== Bacillus subtilis moaC, Cyclic pyranopterin monophosphate synthase ==

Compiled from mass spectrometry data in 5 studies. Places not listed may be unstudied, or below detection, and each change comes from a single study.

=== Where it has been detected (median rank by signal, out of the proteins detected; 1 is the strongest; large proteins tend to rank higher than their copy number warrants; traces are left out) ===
cultured cells | rank 850 of 1800 (4 studies, 750 to 1000)
pellicle biofilm | rank 1600 of 2500 (1 study)

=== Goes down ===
pellicle biofilm of Bacillus subtilis NCIB 3610; 20 h vs 8 h of biofilm growth: 1.5x (n=3)